RPL10 Ribosomal_L16 domain-containing protein in Canis lupus

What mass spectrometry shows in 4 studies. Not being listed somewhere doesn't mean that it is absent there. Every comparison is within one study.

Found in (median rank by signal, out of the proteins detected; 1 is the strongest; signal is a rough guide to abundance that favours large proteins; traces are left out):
- endothelial colony-forming cells	no. 370 of 7200 (1 study)
- mammary tumor	no. 310 of 2000 (1 study)

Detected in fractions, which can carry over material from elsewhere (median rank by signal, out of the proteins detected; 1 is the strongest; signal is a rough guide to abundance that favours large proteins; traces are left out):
- dog uterine stromal cells, extracellular vesicles	no. 140 of 2200 (1 study)
- duodenum, mucus	no. 450 of 3300 (1 study)
- jejunum, mucus	no. 530 of 3500 (1 study)
- ileum, mucus	no. 560 of 3100 (1 study)
- cecum, mucus	no. 650 of 2700 (1 study)
- proximal colon, mucus	no. 750 of 3200 (1 study)
- distal colon, mucus	no. 940 of 3600 (1 study)